Indole-3-glyoxylic acid

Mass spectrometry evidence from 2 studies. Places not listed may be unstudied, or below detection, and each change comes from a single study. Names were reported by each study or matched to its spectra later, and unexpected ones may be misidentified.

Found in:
• esophagus (Homo sapiens)	1 study
• feces (Mus musculus)	1 study
• blood plasma (Mus musculus)	1 study

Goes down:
• ketogenic diet vs standard diet — feces of AOM/DSS-treated C57BL/6 mice with a humanized gut microbiome — 79× (n=8)